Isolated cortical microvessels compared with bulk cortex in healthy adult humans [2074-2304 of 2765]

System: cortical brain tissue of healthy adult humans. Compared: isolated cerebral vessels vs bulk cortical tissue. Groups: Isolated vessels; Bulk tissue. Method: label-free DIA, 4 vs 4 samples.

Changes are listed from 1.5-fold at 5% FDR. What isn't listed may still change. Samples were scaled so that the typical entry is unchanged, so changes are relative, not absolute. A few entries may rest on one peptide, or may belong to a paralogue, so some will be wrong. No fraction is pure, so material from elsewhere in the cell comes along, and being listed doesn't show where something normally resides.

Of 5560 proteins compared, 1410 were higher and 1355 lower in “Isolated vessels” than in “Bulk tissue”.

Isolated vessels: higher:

| gene | protein | fold | replicates agreeing | q |
| --- | --- | --- | --- | --- |
| RSL1D1 | Ribosomal L1 domain-containing protein 1 | 3x | 4/4 | 0.008 |
| CTSC | Dipeptidyl peptidase 1 | 3x | 4/4 | 0.008 |
| YLPM1 | YLP motif-containing protein 1 | 3x | 4/4 | 0.01 |
| TGOLN2 | Trans-Golgi network integral membrane protein 2 | 3x | 4/4 | 0.03 |
| SF3B4 | Splicing factor 3B subunit 4 | 3x | 4/4 | 0.008 |
| PGAM5 | Serine/threonine-protein phosphatase PGAM5, mitochondrial | 3x | 4/4 | 0.007 |
| GNAI2 | Guanine nucleotide-binding protein G(i) subunit alpha-2 | 3x | 4/4 | 0.002 |
| GPR107 | Protein GPR107 | 3x | 3/3 | 0.02 |
| RBM22 | Pre-mRNA-splicing factor RBM22 | 3x | 3/3 | 0.01 |
| RBM42 | RNA-binding protein 42 | 3x | 3/3 | 0.01 |
| MAEA | E3 ubiquitin-protein transferase MAEA | 3x | 3/3 | 0.04 |
| ADAM15 | Disintegrin and metalloproteinase domain-containing protein 15 | 3x | 4/4 | 0.005 |
| PSEN1 | Presenilin-1 | 3x | 4/4 | 0.008 |
| FAM8A1 | Protein FAM8A1 | 3x | 4/4 | 0.008 |
| LXN | Latexin | 3x | 3/3 | 0.02 |
| LNPK | Endoplasmic reticulum junction formation protein lunapark | 3x | 4/4 | 0.003 |
| ATP6AP2 | Renin receptor | 3x | 4/4 | 0.01 |
| SLC39A7 | Zinc transporter SLC39A7 | 3x | 4/4 | 0.006 |
| RETSAT | All-trans-retinol 13,14-reductase | 3x | 4/4 | 0.02 |
| EXOSC2 | Exosome complex component RRP4 | 2.9x | 3/3 | 0.03 |
| MTPAP | Poly(A) RNA polymerase, mitochondrial | 2.9x | 3/3 | 0.02 |
| WDR5 | WD repeat-containing protein 5 | 2.9x | 4/4 | 0.006 |
| CD99 | CD99 antigen | 2.9x | 4/4 | 0.004 |
| UGGT1 | UDP-glucose:glycoprotein glucosyltransferase 1 | 2.9x | 4/4 | 0.005 |
| HMGCL | Hydroxymethylglutaryl-CoA lyase, mitochondrial | 2.9x | 4/4 | 0.005 |
| ARHGEF17 | Rho guanine nucleotide exchange factor 17 | 2.9x | 3/3 | 0.03 |
| PDCD4 | Programmed cell death protein 4 | 2.9x | 4/4 | 0.009 |
| NUP153 | Nuclear pore complex protein Nup153 | 2.9x | 4/4 | 0.01 |
| NIFK | MKI67 FHA domain-interacting nucleolar phosphoprotein | 2.9x | 3/3 | 0.02 |
| RSF1 | Remodeling and spacing factor 1 | 2.9x | 4/4 | 0.03 |
| BAG3 | BAG family molecular chaperone regulator 3 | 2.9x | 3/3 | 0.03 |
| CD109 | CD109 antigen | 2.9x | 4/4 | 0.006 |
| SPTLC2 | Serine palmitoyltransferase 2 | 2.9x | 4/4 | 0.005 |
| RPL36AL | Ribosomal protein eL42-like | 2.9x | 4/4 | 0.005 |
| MACROH2A1 | Core histone macro-H2A.1 | 2.9x | 4/4 | 0.006 |
| FKBP8 | Peptidyl-prolyl cis-trans isomerase FKBP8 | 2.9x | 3/3 | 0.02 |
| SLC37A3 | Sugar phosphate exchanger 3 | 2.9x | 3/3 | 0.03 |
| PTTG1IP | Pituitary tumor-transforming gene 1 protein-interacting protein | 2.9x | 4/4 | 0.02 |
| ACAD9 | Complex I assembly factor ACAD9, mitochondrial | 2.9x | 4/4 | 0.005 |
| LMNB1 | Lamin-B1 | 2.9x | 4/4 | 0.008 |
| MANF | Mesencephalic astrocyte-derived neurotrophic factor | 2.9x | 4/4 | 0.008 |
| PUM2 | Pumilio homolog 2 | 2.9x | 3/3 | 0.03 |
| TUFM | Elongation factor Tu, mitochondrial | 2.9x | 4/4 | 0.03 |
| COL6A1 | Collagen alpha-1(VI) chain | 2.9x | 4/4 | 0.02 |
| CAD | Multifunctional protein CAD | 2.9x | 3/3 | 0.05 |
| RPL37A | Large ribosomal subunit protein eL43 | 2.9x | 4/4 | 0.02 |
| RBM8A | RNA-binding protein 8A | 2.9x | 4/4 | 0.01 |
| MARCHF5 | E3 ubiquitin-protein ligase MARCHF5 | 2.9x | 3/3 | 0.03 |
| CYB5B | Cytochrome b5 type B | 2.9x | 4/4 | 0.008 |
| APOA4 | Apolipoprotein A-IV | 2.9x | 3/3 | 0.03 |
| ABHD10 | Palmitoyl-protein thioesterase ABHD10, mitochondrial | 2.9x | 4/4 | 0.01 |
| ERP29 | Endoplasmic reticulum resident protein 29 | 2.9x | 4/4 | 0.01 |
| PHB1 | Prohibitin 1 | 2.9x | 4/4 | 0.009 |
| MFN2 | Mitofusin-2 | 2.9x | 3/3 | 0.02 |
| EMC1 | ER membrane protein complex subunit 1 | 2.9x | 4/4 | 0.003 |
| SPG21 | Maspardin | 2.8x | 3/3 | 0.03 |
| CDS2 | Phosphatidate cytidylyltransferase 2 | 2.8x | 4/4 | 0.007 |
| RBM17 | Splicing factor 45 | 2.8x | 4/4 | 0.03 |
| RBM15B | Putative RNA-binding protein 15B | 2.8x | 3/3 | 0.01 |
| TUBG1 | Tubulin gamma-1 chain | 2.8x | 4/4 | 0.01 |
| FA2H | Fatty acid 2-hydroxylase | 2.8x | 4/4 | 0.01 |
| ELAVL3 | ELAV-like protein 3 | 2.8x | 4/4 | 0.01 |
| ZC3HC1 | Zinc finger C3HC-type protein 1 | 2.8x | 3/3 | 0.02 |
| NFYC | Nuclear transcription factor Y subunit gamma | 2.8x | 3/3 | 0.03 |
| CSNK2B | Casein kinase II subunit beta | 2.8x | 4/4 | 0.006 |
| DNAJC3 | DnaJ homolog subfamily C member 3 | 2.8x | 3/3 | 0.01 |
| M6PR | Cation-dependent mannose-6-phosphate receptor | 2.8x | 4/4 | 0.005 |
| ZDHHC17 | Palmitoyltransferase ZDHHC17 | 2.8x | 3/3 | 0.03 |
| FNDC3A | Fibronectin type-III domain-containing protein 3A | 2.8x | 4/4 | 0.007 |
| DPY19L1 | Protein C-mannosyl-transferase DPY19L1 | 2.8x | 3/3 | 0.02 |
| SGPP1 | Sphingosine-1-phosphate phosphatase 1 | 2.8x | 4/4 | 0.009 |
| TMEM33 | Transmembrane protein 33 | 2.8x | 3/3 | 0.03 |
| RPL11 | Large ribosomal subunit protein uL5 | 2.8x | 4/4 | 0.004 |
| DNAJB11 | DnaJ homolog subfamily B member 11 | 2.8x | 4/4 | 0.004 |
| FAM120A | Constitutive coactivator of PPAR-gamma-like protein 1 | 2.8x | 4/4 | 0.004 |
| S100A6 | Protein S100-A6 | 2.8x | 3/3 | 0.02 |
| H2AC4/H2AC25/H2AC6 | Histone H2A type 1-B/E | 2.8x | 3/3 | 0.01 |
| TRIM25 | E3 ubiquitin/ISG15 ligase TRIM25 | 2.8x | 3/3 | 0.01 |
| SDF2L1 | Stromal cell-derived factor 2-like protein 1 | 2.8x | 4/4 | 0.007 |
| GALNT7 | N-acetylgalactosaminyltransferase 7 | 2.8x | 3/3 | 0.04 |
| ERP44 | Endoplasmic reticulum resident protein 44 | 2.8x | 4/4 | 0.003 |
| SUGP2 | SURP and G-patch domain-containing protein 2 | 2.8x | 4/4 | 0.03 |
| CERT1 | Ceramide transfer protein | 2.8x | 3/3 | 0.04 |
| CDIPT | CDP-diacylglycerol--inositol 3-phosphatidyltransferase | 2.8x | 4/4 | 0.006 |
| SYVN1 | E3 ubiquitin-protein ligase synoviolin | 2.7x | 4/4 | 0.009 |
| ILF3 | Interleukin enhancer-binding factor 3 | 2.7x | 4/4 | 0.005 |
| LMAN2L | VIP36-like protein | 2.7x | 4/4 | 0.01 |
| UGT8 | 2-hydroxyacylsphingosine 1-beta-galactosyltransferase | 2.7x | 4/4 | 0.02 |
| NMNAT3 | Nicotinamide/nicotinic acid mononucleotide adenylyltransferase 3 | 2.7x | 3/3 | 0.04 |
| EMC10 | ER membrane protein complex subunit 10 | 2.7x | 3/3 | 0.02 |
| RPL19 | Large ribosomal subunit protein eL19 | 2.7x | 3/3 | 0.01 |
| STRBP | Spermatid perinuclear RNA-binding protein | 2.7x | 4/4 | 0.006 |
| PIGS | GPI-anchor transamidase component PIGS | 2.7x | 4/4 | 0.004 |
| PGAP1 | GPI inositol-deacylase | 2.7x | 4/4 | 0.01 |
| LUC7L3 | Luc7-like protein 3 | 2.7x | 3/3 | 0.01 |
| MTREX | Exosome RNA helicase MTR4 | 2.7x | 4/4 | 0.008 |
| MYH9 | Myosin-9 | 2.7x | 4/4 | 0.03 |
| PALLD | Palladin | 2.7x | 3/3 | 0.02 |
| ATP1B3 | Sodium/potassium-transporting ATPase subunit beta-3 | 2.7x | 4/4 | 0.01 |
| VASP | Vasodilator-stimulated phosphoprotein | 2.7x | 4/4 | 0.005 |
| HAL | Histidine ammonia-lyase | 2.7x | 3/3 | 0.03 |
| RANBP10 | Ran-binding protein 10 | 2.7x | 4/4 | 0.01 |
| STX18 | Syntaxin-18 | 2.7x | 4/4 | 0.01 |
| PIGT | GPI-anchor transamidase component PIGT | 2.7x | 4/4 | 0.005 |
| FAF2 | FAS-associated factor 2 | 2.7x | 3/3 | 0.02 |
| CYSTM1 | Cysteine-rich and transmembrane domain-containing protein 1 | 2.7x | 4/4 | 0.008 |
| PGAP4 | GPI-N-acetylgalactosamine transferase PGAP4 | 2.7x | 3/3 | 0.02 |
| MRPS2 | Small ribosomal subunit protein uS2m | 2.7x | 3/3 | 0.02 |
| VMP1 | Vacuole membrane protein 1 | 2.7x | 3/3 | 0.02 |
| PRDX4 | Peroxiredoxin-4 | 2.7x | 4/4 | 0.006 |
| POLR2A | DNA-directed RNA polymerase II subunit RPB1 | 2.7x | 4/4 | 0.02 |
| CSNK2A1 | Casein kinase II subunit alpha | 2.7x | 4/4 | 0.008 |
| PREB | Guanine nucleotide-exchange factor SEC12 | 2.7x | 4/4 | 0.01 |
| GCN1 | Stalled ribosome sensor GCN1 | 2.7x | 4/4 | 0.01 |
| GYS1 | Glycogen [starch] synthase, muscle | 2.7x | 4/4 | 0.006 |
| NAPA | Alpha-soluble NSF attachment protein | 2.7x | 4/4 | 0.03 |

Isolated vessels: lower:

| gene | protein name | fold | replicates agreeing | q |
| --- | --- | --- | --- | --- |
| F3 | Tissue factor | 3x | 3/3 | 0.008 |
| PCBP1 | Poly(rC)-binding protein 1 | 3x | 4/4 | 0.004 |
| CLASP1 | CLIP-associating protein 1 | 3x | 3/3 | 0.01 |
| CMPK1 | UMP-CMP kinase | 2.9x | 3/3 | 0.006 |
| MAP1LC3B2/MAP1LC3B | Microtubule-associated protein 1 light chain 3 beta 2 | 2.9x | 3/3 | 0.02 |
| SNX1 | Sorting nexin-1 | 2.9x | 4/4 | 0.006 |
| EDIL3 | EGF-like repeat and discoidin I-like domain-containing protein 3 | 2.9x | 4/4 | 0.003 |
| RILPL1 | RILP-like protein 1 | 2.9x | 3/3 | 0.02 |
| TMEM9B | Transmembrane protein 9B | 2.9x | 4/4 | 0.01 |
| PRKCE | Protein kinase C epsilon type | 2.9x | 3/3 | 0.01 |
| NRXN2 | Neurexin-2 | 2.9x | 3/3 | 0.02 |
| TBC1D10B | TBC1 domain family member 10B | 2.9x | 3/3 | 0.01 |
| WDR20 | WD repeat-containing protein 20 | 2.9x | 3/3 | 0.03 |
| EIF4G3 | Eukaryotic translation initiation factor 4 gamma 3 | 2.9x | 3/3 | 0.01 |
| KIT | Mast/stem cell growth factor receptor Kit | 2.9x | 3/3 | 0.02 |
| ORM1 | Alpha-1-acid glycoprotein 1 | 2.9x | 4/4 | 0.004 |
| ISCA1 | Iron-sulfur cluster assembly 1 homolog, mitochondrial | 2.9x | 3/3 | 0.02 |
| WDR47 | WD repeat-containing protein 47 | 2.9x | 3/3 | 0.01 |
| CAST | Calpastatin | 2.9x | 3/3 | 0.03 |
| DOC2A | Double C2-like domain-containing protein alpha | 2.9x | 3/3 | 0.02 |
| WASHC3 | WASH complex subunit 3 | 2.9x | 3/3 | 0.03 |
| ABCB9 | ABC-type oligopeptide transporter ABCB9 | 2.9x | 3/3 | 0.01 |
| SFXN5 | Sideroflexin-5 | 2.9x | 4/4 | 0.005 |
| ZPR1 | Zinc finger protein ZPR1 | 2.9x | 3/3 | 0.02 |
| ARL2 | ADP-ribosylation factor-like protein 2 | 2.9x | 3/3 | 0.03 |
| PTPN23 | Tyrosine-protein phosphatase non-receptor type 23 | 2.9x | 3/3 | 0.02 |
| TUBA8 | Tubulin alpha-8 chain | 2.9x | 4/4 | 0.02 |
| TARS1 | Threonine--tRNA ligase 1, cytoplasmic | 2.9x | 3/3 | 0.02 |
| SUGT1 | Protein SGT1 homolog | 2.8x | 4/4 | 0.005 |
| CCDC88A | Girdin | 2.8x | 3/3 | 0.04 |
| AVL9 | Late secretory pathway protein AVL9 homolog | 2.8x | 3/3 | 0.01 |
| NAXD | ATP-dependent (S)-NAD(P)H-hydrate dehydratase | 2.8x | 4/4 | 0.01 |
| NRXN3 | Neurexin-3 | 2.8x | 4/4 | 0.004 |
| PSMB6 | Proteasome subunit beta type-6 | 2.8x | 4/4 | 0.003 |
| PRKCA | Protein kinase C alpha type | 2.8x | 3/3 | 0.01 |
| AP2A2 | AP-2 complex subunit alpha-2 | 2.8x | 4/4 | 0.005 |
| LRRC40 | Leucine-rich repeat-containing protein 40 | 2.8x | 3/3 | 0.01 |
| CLTB | Clathrin light chain B | 2.8x | 4/4 | 0.009 |
| CBLB | E3 ubiquitin-protein ligase CBL-B | 2.8x | 3/3 | 0.03 |
| ALS2 | Alsin | 2.8x | 3/3 | 0.03 |
| PTGR1 | Prostaglandin reductase 1 | 2.8x | 4/4 | 0.004 |
| RYR2 | Ryanodine receptor 2 | 2.8x | 3/3 | 0.02 |
| GNPDA2 | Glucosamine-6-phosphate deaminase 2 | 2.8x | 3/3 | 0.01 |
| NIT1 | Deaminated glutathione amidase | 2.8x | 4/4 | 0.02 |
| MPST | 3-mercaptopyruvate sulfurtransferase | 2.8x | 3/3 | 0.01 |
| CORO2B | Coronin-2B | 2.8x | 4/4 | 0.009 |
| CYFIP2 | Cytoplasmic FMR1-interacting protein 2 | 2.8x | 4/4 | 0.02 |
| CLSTN3 | Calsyntenin-3 | 2.8x | 3/3 | 0.05 |
| PPM1F | Protein phosphatase 1F | 2.8x | 3/3 | 0.01 |
| G6PD | Glucose-6-phosphate 1-dehydrogenase | 2.8x | 4/4 | 0.005 |
| AKR1B1 | Aldo-keto reductase family 1 member B1 | 2.8x | 4/4 | 0.006 |
| NDUFS6 | NADH dehydrogenase [ubiquinone] iron-sulfur protein 6, mitochondrial | 2.8x | 4/4 | 0.006 |
| ATG3 | Ubiquitin-like-conjugating enzyme ATG3 | 2.7x | 3/3 | 0.03 |
| YWHAQ | 14-3-3 protein theta | 2.7x | 4/4 | 0.03 |
| ADCY1 | Adenylate cyclase type 1 | 2.7x | 3/3 | 0.04 |
| EIF4E | Eukaryotic translation initiation factor 4E | 2.7x | 3/3 | 0.01 |
| HERC4 | Probable E3 ubiquitin-protein ligase HERC4 | 2.7x | 3/3 | 0.02 |
| BCAS3 | BCAS3 microtubule associated cell migration factor | 2.7x | 3/3 | 0.02 |
| BASP1 | Brain acid soluble protein 1 | 2.7x | 4/4 | 0.004 |
| TPBG | Trophoblast glycoprotein | 2.7x | 3/3 | 0.02 |
| HSPA1A/HSPA1B | Heat shock 70 kDa protein 1A | 2.7x | 4/4 | 0.004 |
| ASTN1 | Astrotactin-1 | 2.7x | 3/3 | 0.01 |
| EHD3 | EH domain-containing protein 3 | 2.7x | 4/4 | 0.01 |
| SARNP | SAP domain-containing ribonucleoprotein | 2.7x | 3/3 | 0.04 |
| OCRL | Inositol polyphosphate 5-phosphatase OCRL | 2.7x | 3/3 | 0.05 |
| STRAP | Serine-threonine kinase receptor-associated protein | 2.7x | 4/4 | 0.005 |
| HK1 | Hexokinase-1 | 2.7x | 4/4 | 0.008 |
| AP3M2 | AP-3 complex subunit mu-2 | 2.7x | 4/4 | 0.004 |
| ATP5MK | ATP synthase F(0) complex subunit k, mitochondrial | 2.7x | 4/4 | 0.007 |
| GSTM2 | Glutathione S-transferase Mu 2 | 2.7x | 4/4 | 0.03 |
| LIN7C | Protein lin-7 homolog C | 2.7x | 4/4 | 0.004 |
| PLD3 | 5'-3' exonuclease PLD3 | 2.7x | 4/4 | 0.004 |
| AIDA | Axin interactor, dorsalization-associated protein | 2.7x | 3/3 | 0.02 |
| PCBP2 | Poly(rC)-binding protein 2 | 2.7x | 4/4 | 0.006 |
| DNAJB2 | DnaJ homolog subfamily B member 2 | 2.7x | 3/3 | 0.02 |
| PTGFRN | Prostaglandin F2 receptor negative regulator | 2.7x | 4/4 | 0.008 |
| NAA15 | N-alpha-acetyltransferase 15, NatA auxiliary subunit | 2.7x | 3/3 | 0.04 |
| BSCL2 | Seipin | 2.7x | 4/4 | 0.02 |
| SGTB | Small glutamine-rich tetratricopeptide repeat-containing protein beta | 2.7x | 4/4 | 0.006 |
| GDI2 | Rab GDP dissociation inhibitor beta | 2.7x | 4/4 | 0.008 |
| CSDE1 | Cold shock domain-containing protein E1 | 2.7x | 3/3 | 0.01 |
| PRKCD | Protein kinase C delta type | 2.7x | 3/3 | 0.02 |
| FNTB | Protein farnesyltransferase subunit beta | 2.6x | 3/3 | 0.03 |
| NTNG2 | Netrin-G2 | 2.6x | 3/3 | 0.03 |
| TUBA1C | Tubulin alpha-1C chain | 2.6x | 4/4 | 0.01 |
| RABL6 | Rab-like protein 6 | 2.6x | 3/3 | 0.02 |
| WDR7 | WD repeat-containing protein 7 | 2.6x | 3/3 | 0.01 |
| RAB3C | Ras-related protein Rab-3C | 2.6x | 4/4 | 0.01 |
| CUL2 | Cullin-2 | 2.6x | 3/3 | 0.04 |
| CORO1B | Coronin-1B | 2.6x | 4/4 | 0.01 |
| PIP5K1C | Phosphatidylinositol 4-phosphate 5-kinase type-1 gamma | 2.6x | 3/3 | 0.02 |
| ABI1 | Abl interactor 1 | 2.6x | 3/3 | 0.01 |
| PYGB | Glycogen phosphorylase, brain form | 2.6x | 4/4 | 0.006 |
| D2HGDH | D-2-hydroxyglutarate dehydrogenase, mitochondrial | 2.6x | 4/4 | 0.007 |
| PPP1CC | Serine/threonine-protein phosphatase PP1-gamma catalytic subunit | 2.6x | 4/4 | 0.006 |
| PEF1 | Peflin | 2.6x | 4/4 | 0.004 |
| TSPAN7 | Tetraspanin-7 | 2.6x | 4/4 | 0.04 |
| BPNT1 | 3'(2'),5'-bisphosphate nucleotidase 1 | 2.6x | 4/4 | 0.009 |
| ABHD17B | Alpha/beta hydrolase domain-containing protein 17B | 2.6x | 3/3 | 0.01 |
| NDUFA12 | NADH dehydrogenase [ubiquinone] 1 alpha subcomplex subunit 12 | 2.6x | 4/4 | 0.01 |
| RALBP1 | RalA-binding protein 1 | 2.6x | 3/3 | 0.02 |
| PSMF1 | Proteasome inhibitor PI31 subunit | 2.6x | 3/3 | 0.02 |
| UBLCP1 | Ubiquitin-like domain-containing CTD phosphatase 1 | 2.6x | 3/3 | 0.02 |
| ACSL6 | Long-chain-fatty-acid--CoA ligase 6 | 2.6x | 4/4 | 0.004 |
| SLC1A4 | Neutral amino acid transporter A | 2.6x | 4/4 | 0.01 |
| CACNA2D3 | Voltage-dependent calcium channel subunit alpha-2/delta-3 | 2.6x | 3/3 | 0.04 |
| FH | Fumarate hydratase, mitochondrial | 2.6x | 4/4 | 0.005 |
| RGS6 | Regulator of G-protein signaling 6 | 2.6x | 3/3 | 0.03 |
| ATL1 | Atlastin-1 | 2.6x | 4/4 | 0.004 |
| NDUFA4 | Cytochrome c oxidase subunit NDUFA4 | 2.6x | 4/4 | 0.03 |
| USP10 | Ubiquitin carboxyl-terminal hydrolase 10 | 2.6x | 4/4 | 0.01 |
| AP2A1 | AP-2 complex subunit alpha-1 | 2.5x | 4/4 | 0.02 |
| STX1A | Syntaxin-1A | 2.5x | 4/4 | 0.03 |
| SNX27 | Sorting nexin-27 | 2.5x | 4/4 | 0.01 |
| PITPNB | Phosphatidylinositol transfer protein beta isoform | 2.5x | 3/3 | 0.02 |